NT5E, 5'-nucleotidase in Homo sapiens (entries 1 to 293 of 879)

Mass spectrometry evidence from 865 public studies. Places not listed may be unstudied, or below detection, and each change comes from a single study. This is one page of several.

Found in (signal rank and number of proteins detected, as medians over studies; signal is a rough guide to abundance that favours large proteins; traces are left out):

SU.86.86 cells	no. 56 of 7900 (1 study)
DKFZ-BT66 cells	no. 56 of 5700 (1 study)
HSMM-C3 cells	no. 51 of 4100 (1 study)
osteoblasts	no. 76 of 7100 (1 study)
coronary artery smooth muscle cells	no. 80 of 3800 (1 study)
SK-N-SH cells	no. 77 of 3300 (1 study)
3D bone model	no. 95 of 3300 (1 study)
pericytes	no. 140 of 6500 (1 study)
bone marrow mesenchymal stem cells	no. 120 of 4000 (3 studies, 110 to 600)
SK-N-SH cells (Homo sapiens with Severe acute respiratory syndrome coronavirus 2)	no. 120 of 4600 (1 study)
SK-N-SH cells (Homo sapiens with West Nile virus)	no. 110 of 3200 (1 study)
articular chondrocytes	no. 160 of 7200 (1 study)
dental pulp stem cells	no. 130 of 4400 (1 study)
SK-N-SH cells (Homo sapiens with Japanese encephalitis virus)	no. 120 of 3200 (1 study)
HFF-1 cells (Homo sapiens with Human betaherpesvirus 5)	no. 150 of 5100 (1 study)
pericytes (Homo sapiens with Human immunodeficiency virus 1 with Severe acute respiratory syndrome coronavirus 2)	no. 170 of 6500 (1 study)
pericytes (Homo sapiens with Severe acute respiratory syndrome coronavirus 2)	no. 170 of 6500 (1 study)
cancer-associated fibroblasts	no. 180 of 6700 (2 studies, 160 to 190)
proximal tubular epithelial cells	no. 180 of 6400 (1 study)
meibomian gland carcinoma cells	no. 150 of 3800 (1 study)
Tig120 fibroblasts	no. 150 of 3500 (1 study)
HBLAK cells	no. 130 of 2400 (1 study)
valve interstitial cells	no. 240 of 7600 (1 study)
WI-38 cells	no. 140 of 2500 (1 study)
DKFZ-BT40 cells	no. 210 of 5600 (1 study)
fibroblasts	no. 220 of 5700 (6 studies, 100 to 1000)
H1299 cells	no. 260 of 7300 (3 studies, 260 to 490)
brown adipocytes	no. 180 of 3100 (1 study)
astrocytes (Homo sapiens with Severe acute respiratory syndrome coronavirus 2)	no. 240 of 5600 (1 study)
hTERT RPE-1 cells	no. 270 of 7100 (3 studies, 150 to 470)
dermal fibroblasts	no. 240 of 5300 (10 studies, middle half 180 to 330)
HFFF-TERT fibroblasts (Homo sapiens with human cytomegalovirus)	no. 260 of 5800 (1 study)
ARPE-19 cells	no. 280 of 6600 (2 studies, 180 to 380)
IMR-90 cells	no. 300 of 7500 (1 study)
U-87 MG cells	no. 250 of 5200 (4 studies, 68 to 760)
bone marrow mesenchymal stromal cells	no. 240 of 4800 (2 studies, 130 to 360)
astrocytes (Homo sapiens with Human immunodeficiency virus 1 with Severe acute respiratory syndrome coronavirus 2)	no. 260 of 5600 (1 study)
myoblasts	no. 210 of 3400 (1 study)
myoblasts (Homo sapiens with Zika virus)	no. 210 of 3300 (1 study)
ES-2 cells	no. 260 of 4800 (1 study)
temporal artery	no. 240 of 4200 (1 study)
SCaBER cells	no. 280 of 5400 (1 study)
TIG-3 cells	no. 320 of 6700 (1 study)
cardiac endothelial cells	no. 360 of 8400 (1 study)
iPSC-derived astrocytes (Homo sapiens with JC polyomavirus)	no. 350 of 7600 (1 study)
HFE145 cells	no. 200 of 2400 (1 study)
liver endothelial cells	no. 380 of 8400 (1 study)
renal proximal tubular epithelial cells	no. 360 of 7500 (1 study)
RPE1 cells	no. 230 of 3000 (6 studies, 180 to 370)
aortic smooth muscle cells	no. 310 of 5300 (1 study)
renal proximal tubular epithelial cells (Homo sapiens with BK polyomavirus)	no. 370 of 7500 (1 study)
mesenchymal stem cells	no. 300 of 4800 (4 studies, 270 to 390)
fibroblasts (Homo sapiens with Human betaherpesvirus 5)	no. 370 of 6900 (1 study)
cultured adipocytes	no. 340 of 6000 (1 study)
cardiac fibroblasts	no. 250 of 3200 (2 studies, 160 to 350)
skin fibroblasts	no. 280 of 3900 (10 studies, middle half 150 to 670)
iPSC-derived astrocytes	no. 380 of 6800 (4 studies, 110 to 510)
MRC-5 cells (Homo sapiens with Simian adenovirus Y25 with Severe acute respiratory syndrome coronavirus 2)	no. 360 of 5900 (1 study)
synovial fibroblasts	no. 220 of 2200 (3 studies, 95 to 300)
LM2 cells	no. 400 of 7400 (1 study)
hepatic stellate cells	no. 370 of 6400 (1 study)
pancreatic cancer cell lines	no. 280 of 3500 (1 study)
blood outgrowth endothelial cells	no. 440 of 8300 (1 study)
MRC-5 cells	no. 290 of 3500 (3 studies, 220 to 380)
1321N1 cells	no. 510 of 11000 (1 study)
chorionic villi	no. 170 of 1100 (2 studies, 110 to 220)
adipose-derived stem cells	no. 270 of 3100 (1 study)
kidney endothelial cells	no. 460 of 8500 (1 study)
endometrial stromal cells	no. 180 of 1300 (1 study)
low-grade serous ovarian carcinoma cell lines	no. 400 of 5500 (1 study)
H441 cells	no. 470 of 7600 (3 studies, 410 to 500)
occipital artery	no. 350 of 4200 (1 study)
OVCAR-8 cells	no. 420 of 6000 (3 studies, 260 to 880)
uterine fluid	no. 270 of 2400 (1 study)
internal thoracic artery endothelial cells	no. 300 of 3000 (1 study)
olfactory neuroepithelial cells	no. 300 of 2900 (1 study)
liver sinusoidal endothelial cells	no. 470 of 6800 (1 study)
epidermal keratinocytes	no. 260 of 2100 (2 studies, 160 to 360)
SGBS preadipocytes	no. 290 of 2600 (1 study)
trophectoderm stem cells	no. 310 of 3000 (1 study)
lung endothelial cells	no. 540 of 8500 (1 study)
BT40 cells	no. 400 of 4600 (1 study)
endothelial colony forming cells	no. 540 of 8300 (1 study)
Panc 10.05 cells	no. 440 of 5500 (1 study)
skeletal muscle myotubes	no. 350 of 3400 (2 studies, 260 to 440)
cancer cell lines	no. 500 of 6600 (1 study)
myospheres	no. 310 of 2500 (1 study)
kidney tubular epithelial cells	no. 590 of 9200 (1 study)
iPSC-derived endothelial cells	no. 510 of 6700 (1 study)
infrarenal aorta	no. 300 of 2300 (1 study)
Patu-T cells	no. 330 of 2800 (1 study)
HFF-1 cells	no. 440 of 4700 (4 studies, 300 to 500)
iPSC-derived myoblasts	no. 480 of 5700 (1 study)
bronchial epithelial cells (Homo sapiens with Severe acute respiratory syndrome coronavirus 2)	no. 470 of 5400 (1 study)
pancreatic tumor stroma	no. 280 of 1900 (1 study)
mitral valve	no. 350 of 3000 (1 study)
bile	no. 300 of 2000 (2 studies, 270 to 320)
olfactory mucosa	no. 390 of 3300 (1 study)
endothelial cells	no. 450 of 4300 (1 study)
placenta barrier model	no. 570 of 7000 (1 study)
brain microvascular endothelial cells	no. 470 of 4900 (5 studies, 390 to 580)
astrocytes	no. 430 of 4000 (3 studies, 230 to 690)
triple-negative breast cancer cells	no. 320 of 2300 (1 study)
meningioma	no. 270 of 1600 (2 studies, 220 to 330)
bronchial epithelial cells (Homo sapiens with Severe acute respiratory syndrome-related coronavirus)	no. 500 of 5400 (1 study)
HFFF-TERT fibroblasts (Homo sapiens with Vaccinia virus)	no. 580 of 6900 (2 studies, 280 to 880)
aortic valve	no. 430 of 3800 (1 study)
bone marrow-derived mesenchymal stromal cells	no. 180 of 650 (1 study)
AsPC-1 cells	no. 440 of 4000 (3 studies, 370 to 740)
brain endothelial cells	no. 650 of 8500 (1 study)
thoracic aorta	no. 590 of 6800 (1 study)
SW1990 cells	no. 600 of 7000 (1 study)
OKF6/TERT1 cells	no. 460 of 4100 (1 study)
N/TERT-1 keratinocytes	no. 600 of 6900 (1 study)
RPTEC/TERT1 cells	no. 420 of 3300 (2 studies, 370 to 460)
MDA-MB-231 cells	no. 460 of 4100 (37 studies, middle half 310 to 680)
HMy2.C1R cells	no. 650 of 7700 (1 study)
Capan-2 cells	no. 370 of 2400 (3 studies, 210 to 410)
BJ-5ta cells	no. 610 of 6400 (1 study)
aortic endothelial cells	no. 600 of 6100 (2 studies, 560 to 640)
ovary	no. 470 of 3600 (2 studies, 260 to 680)
cholangiocytes	no. 680 of 7500 (1 study)
lung microvascular endothelial cells	no. 540 of 4600 (1 study)
RERF-LC-KJ cells	no. 460 of 3300 (1 study)
testicular peritubular cells	no. 410 of 2600 (2 studies, 370 to 460)
HPNE cells	no. 580 of 4900 (1 study)
EBC-1 cells	no. 590 of 5000 (2 studies, 320 to 860)
HFFF-TERT fibroblasts	no. 700 of 6900 (2 studies, 440 to 960)
HMEC-1 cells	no. 490 of 3300 (1 study)
UM-UC-3 cells	no. 540 of 4100 (2 studies, 420 to 670)
high-grade glioma	no. 580 of 4600 (1 study)
soleus muscle	no. 660 of 5800 (1 study)
HFF-1 cells (Homo sapiens with Monkeypox virus)	no. 480 of 3000 (1 study)
tumor pericytes	no. 650 of 5600 (1 study)
bone marrow stromal stem cells	no. 530 of 3700 (1 study)
foreskin fibroblasts	no. 480 of 3000 (3 studies, 140 to 710)
adipocytes	no. 490 of 3000 (1 study)
HUVEC	no. 710 of 6300 (6 studies, 370 to 1300)
brainstem	no. 570 of 4000 (1 study)
menstrual blood-derived mesenchymal stem cells	no. 330 of 1300 (1 study)
EA.hy926 cells	no. 820 of 7900 (2 studies, 710 to 930)
outer annulus fibrosus	no. 360 of 1500 (1 study)
HFF cells infected with parasites (Toxoplasma gondii with Homo sapiens)	no. 600 of 4000 (1 study)
bone marrow mesenchymal progenitor cells	no. 550 of 3500 (1 study)
fibroblasts (Homo sapiens with human cytomegalovirus)	no. 770 of 6600 (1 study)
Hs 578T cells	no. 720 of 5600 (2 studies, 540 to 900)
cartilage	no. 240 of 620 (1 study)
myotubes	no. 580 of 3700 (2 studies, 500 to 660)
HCC827 cells	no. 650 of 4500 (2 studies, 570 to 730)
glioma stem cells	no. 820 of 7000 (3 studies, 660 to 1300)
carotid atherosclerotic plaque	no. 540 of 3000 (2 studies, 470 to 620)
low-grade serous ovarian cancer cells	no. 580 of 3400 (1 study)
glioblastoma stem cells	no. 540 of 2900 (2 studies, 200 to 870)
cartilage chondrocytes	no. 550 of 3100 (1 study)
ABC-1 cells	no. 580 of 3300 (1 study)
HFFF2 cells	no. 830 of 6700 (1 study)
SK-MEL-28 cells	no. 850 of 7000 (2 studies, 590 to 1100)
NCI-H2030 cells	no. 770 of 5600 (2 studies, 670 to 860)
breast	no. 780 of 5900 (3 studies, 600 to 1100)
DAOY cells	no. 800 of 5900 (2 studies, 650 to 950)
HFFF2 cells (Homo sapiens with Human betaherpesvirus 5)	no. 870 of 6800 (1 study)
metastatic pancreatic ductal adenocarcinoma tumor	no. 900 of 7000 (1 study)
MDA-MB-435 cells	no. 480 of 2000 (1 study)
intrahepatic cholangiocarcinoma cell lines	no. 570 of 2700 (1 study)
muscle-tendon tissue	no. 600 of 3000 (1 study)
KGN cells	no. 700 of 4100 (3 studies, 290 to 1000)
EGI-1 cells	no. 840 of 5800 (1 study)
Hs 766T cells	no. 540 of 2400 (2 studies, 530 to 560)
MFM223 and MDA-MB-231 cells	no. 940 of 6900 (1 study)
Panc-1 cells	no. 820 of 5300 (9 studies, middle half 700 to 860)
MIA PaCa-2 cells	no. 810 of 5200 (12 studies, middle half 670 to 1100)
lung fibroblasts on scaffold	no. 220 of 390 (1 study)
amniotic fluid cells	no. 480 of 1800 (3 studies, 210 to 1200)
urothelial cells	no. 1000 of 7500 (1 study)
uterosacral ligament	no. 340 of 870 (1 study)
HPAF-II cells	no. 720 of 3800 (2 studies, 660 to 770)
SK-MEL-2 cells	no. 940 of 6600 (1 study)
synovial membrane	no. 980 of 7000 (1 study)
nasal mucosa	no. 740 of 4000 (1 study)
pancreatic cancer cells	no. 990 of 7000 (2 studies, 730 to 1200)
BJ fibroblasts	no. 590 of 2500 (1 study)
HT-29 cells	no. 1100 of 9100 (3 studies, 1100 to 3600)
HCA2 fibroblasts	no. 530 of 2000 (1 study)
SNU-387 cells	no. 960 of 6300 (2 studies, 750 to 1200)
H1975 cells	no. 670 of 3000 (1 study)
HFFF-TERT fibroblasts (Homo sapiens with Human betaherpesvirus 5)	no. 1000 of 7000 (2 studies)
fibroblasts (Homo sapiens with Murine respirovirus)	no. 1000 of 7300 (1 study)
epiretinal membrane	no. 420 of 1200 (1 study)
umbilical vein endothelial cells	no. 800 of 4100 (6 studies, 240 to 1500)
pancreatic tumor epithelium	no. 700 of 3200 (1 study)
NCI-H1568 cells	no. 1100 of 7200 (1 study)
urothelial cells (Homo sapiens with BK polyomavirus)	no. 1100 of 7500 (1 study)
dermal lymphatic endothelial cells	no. 860 of 4600 (1 study)
H1688 cells	no. 590 of 2200 (1 study)
BLM cells	no. 1100 of 7700 (1 study)
LN-229 cells	no. 680 of 2900 (1 study)
SUIT-2.028 cells	no. 530 of 1700 (1 study)
GAMG cells	no. 1100 of 7000 (2 studies, 540 to 1600)
MKN45 cells	no. 640 of 2400 (1 study)
mesangial cells	no. 1100 of 6800 (1 study)
bronchial epithelial cells	no. 790 of 3700 (3 studies, 550 to 850)
coronary artery endothelial cells	no. 900 of 4700 (3 studies, 420 to 2300)
mural thrombus	no. 550 of 1700 (1 study)
SUIT-2 cells	no. 640 of 2300 (2 studies, 530 to 760)
T24 cells	no. 1000 of 5700 (3 studies, 810 to 1700)
umbilical artery	no. 300 of 500 (1 study)
PEO1 cells	no. 1100 of 6300 (1 study)
placental villi (Homo sapiens with Zika virus)	no. 780 of 3200 (1 study)
THP-1 macrophages (Homo sapiens with Vaccinia virus)	no. 1200 of 7200 (1 study)
CuFi-5 cells	no. 840 of 3700 (1 study)
CaOV3 cells	no. 1000 of 5000 (1 study)
femoral artery	no. 850 of 3600 (1 study)
2102Ep cells	no. 800 of 3200 (1 study)
786-O cells	no. 430 of 920 (2 studies, 120 to 750)
H226 cells	no. 810 of 3100 (1 study)
podocytes	no. 780 of 2900 (1 study)
DU145 cells	no. 1100 of 6200 (2 studies, 590 to 1700)
SCC-25 cells	no. 830 of 3300 (1 study)
PSN1 cells	no. 1400 of 8900 (1 study)
carotid artery	no. 680 of 2200 (1 study)
LS180 cells	no. 1500 of 11000 (1 study)
bile duct	no. 1000 of 4600 (1 study)
A1847 cells	no. 1000 of 4400 (1 study)
glioblastoma cells	no. 1200 of 6400 (5 studies, 120 to 4100)
SW1710 cells	no. 760 of 2500 (1 study)
anus	no. 770 of 2600 (1 study)
skin	no. 940 of 3700 (7 studies, 590 to 2400)
HBEC3-KT cells	no. 1000 of 4600 (1 study)
HFE cells	no. 630 of 1700 (1 study)
luminal progenitor cells	no. 1200 of 5800 (1 study)
BT-549 cells	no. 1200 of 5900 (4 studies, 680 to 1900)
HPAC cells	no. 770 of 2400 (3 studies, 710 to 1600)
HSC-6 cells	no. 900 of 3200 (1 study)
BxPC-3 cells	no. 910 of 3300 (3 studies, 410 to 910)
dermal microvascular endothelial cells	no. 1300 of 6700 (2 studies, 780 to 1800)
feces (microbial community with Homo sapiens)	no. 870 of 3000 (1 study)
adrenal medulla	no. 780 of 2400 (1 study)
VM-Cub-1 cells	no. 780 of 2400 (1 study)
N/TERT keratinocytes	no. 1100 of 4700 (1 study)
epithelial cells	no. 860 of 2900 (1 study)
cytotrophoblast progenitor cells	no. 870 of 2900 (1 study)
A549 cells (Homo sapiens with Severe acute respiratory syndrome coronavirus 2)	no. 1300 of 6000 (2 studies, 1200 to 1300)
placental villi	no. 930 of 3200 (1 study)
meninges	no. 870 of 2800 (2 studies, 650 to 1100)
A431 cells	no. 1500 of 7900 (3 studies, 680 to 2000)
gastric cancer cell lines	no. 1400 of 7500 (1 study)
organotypic epidermis	no. 1400 of 6700 (1 study)
1BR3-hTERT cells	no. 1500 of 7400 (1 study)
MDA-MB-468 cells	no. 1300 of 5400 (4 studies, 1100 to 1900)
breast cell lines	no. 830 of 2300 (1 study)
testis	no. 1300 of 5700 (1 study)
MCF10A cells	no. 1200 of 4900 (8 studies, middle half 660 to 1500)
craniopharyngioma	no. 1000 of 3600 (1 study)
limbal epithelial stem cells	no. 1100 of 4100 (1 study)
osteosarcoma cells	no. 1500 of 7100 (1 study)
BE(2)-C cells	no. 1300 of 5400 (2 studies, 970 to 1700)
lentoid bodies	no. 1700 of 8700 (1 study)
skull bone marrow	no. 1200 of 4300 (1 study)
C3A cells	no. 1100 of 3400 (1 study)
HLE-B3 cells	no. 1200 of 4600 (1 study)
Caki-2 cells	no. 1000 of 3300 (1 study)
Huh7 cells (Homo sapiens with SARS coronavirus)	no. 1500 of 6500 (1 study)
HK-2 cells (Homo sapiens with Severe acute respiratory syndrome coronavirus 2)	no. 1200 of 4300 (1 study)
intracellular in epithelial cells (Pseudomonas aeruginosa with Homo sapiens)	no. 1200 of 4200 (1 study)
colorectal cancer organoids	no. 1500 of 6200 (3 studies, 830 to 2000)
thyroid gland	no. 1200 of 4100 (2 studies, 920 to 1400)
NCI-H1975 cells	no. 1400 of 5500 (2 studies, 690 to 2100)
LS1034 cells	no. 1700 of 7900 (1 study)
SW480 cells	no. 1700 of 7900 (5 studies, 1100 to 5300)
MKN cells	no. 880 of 2200 (1 study)
diffuse intrinsic pontine glioma cells	no. 1200 of 3800 (1 study)
WM239A cells	no. 1600 of 7200 (1 study)
SQ20B cells	no. 1100 of 3200 (1 study)
MelJuSo cells	no. 1400 of 5000 (2 studies, 880 to 1900)
amnion	no. 910 of 2100 (1 study)
MD55A3 cells	no. 1700 of 7700 (1 study)
keratinocytes	no. 1300 of 4200 (5 studies, 330 to 1700)
dermis	no. 1000 of 2500 (2 studies, 480 to 1500)
Ewing sarcoma cells	no. 1700 of 7300 (1 study)
SNU-C5 cells (Homo sapiens with Escherichia coli)	no. 1900 of 9100 (1 study)
hCMEC/D3 cells	no. 1500 of 5500 (2 studies, 1300 to 1700)
U251 cells	no. 1500 of 5400 (3 studies, 1400 to 1600)
tumor	no. 1600 of 6200 (1 study)
Caki-1 cells	no. 960 of 2200 (3 studies, 750 to 1300)
PL45 cells	no. 1000 of 2500 (1 study)
SNU-C5 cells	no. 1800 of 8000 (1 study)
SK-OV-3 cells	no. 1400 of 4400 (4 studies, 1300 to 1600)
inner annulus fibrosus	no. 650 of 970 (1 study)
pancreatic stellate cells	no. 1100 of 2800 (2 studies, 800 to 1400)
CFPAC-1 cells	no. 980 of 2200 (2 studies, 940 to 1000)
RD cells	no. 1800 of 7700 (2 studies, 1200 to 2500)
NP/inner annulus fibrosus	no. 660 of 990 (1 study)
Calu-3 cells	no. 1800 of 7400 (2 studies, 1700 to 1900)